== ygaC (Nucleoside triphosphate/diphosphate phosphatase), Bacillus subtilis ==

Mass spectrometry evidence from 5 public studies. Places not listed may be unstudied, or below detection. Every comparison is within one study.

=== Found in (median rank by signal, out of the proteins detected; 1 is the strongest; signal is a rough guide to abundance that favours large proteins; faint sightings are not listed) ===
- spores and germinating cells; #620 of 1500 (1 study)
- cultured cells; #970 of 1900 (2 studies, 740 to 1200)
- pellicle biofilm; #1100 of 2500 (1 study)

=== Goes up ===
- Bacillus subtilis PY79 wild-type cells; 3% ethanol (60 min) vs untreated: 3.6-fold (n=3)
- Bacillus subtilis PY79 cells with clean deletion of rsbRA-rsbS and all other stressosome components; 3% ethanol (60 min) vs untreated, in stressosome deletion strain: 4-fold (n=3)
- Bacillus subtilis PY79 cells with stop codons in rsbRA and rsbS and deletion of other stressosome components; 3% ethanol (60 min) vs untreated, in rsbRA/rsbS stop-codon strain: 4.1-fold (n=3)